**cobA, Uroporphyrin-III C-methyltransferase, Methanococcus maripaludis**

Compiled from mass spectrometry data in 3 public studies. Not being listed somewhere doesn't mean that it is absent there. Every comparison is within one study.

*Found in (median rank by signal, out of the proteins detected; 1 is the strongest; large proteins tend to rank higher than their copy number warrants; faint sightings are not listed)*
cultured cells; no. 340 of 730 (3 studies, 320 to 370)
cultured cells (Methanococcus maripaludis with Desulfovibrio vulgaris); no. 990 of 3000 (1 study)

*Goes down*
HR2 coculture sample 1000 vs ancestral coculture, in syntrophic coculture of Methanococcus maripaludis and Desulfovibrio vulgaris: 2× (n=5)